TACC1 – Transforming acidic coiled-coil containing protein 1, Chlorocebus sabaeus

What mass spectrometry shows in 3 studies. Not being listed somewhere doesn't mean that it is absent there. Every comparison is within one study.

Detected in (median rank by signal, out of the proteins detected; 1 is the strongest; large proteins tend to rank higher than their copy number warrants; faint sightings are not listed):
- Vero E6 cells (Chlorocebus sabaeus with Severe acute respiratory syndrome coronavirus 2); no. 2100 of 5200 (2 studies, 1500 to 2700)
- Vero E6 cells; no. 2700 of 5100 (2 studies, 2600 to 2700)
- COS-7 cells; no. 4700 of 7900 (1 study)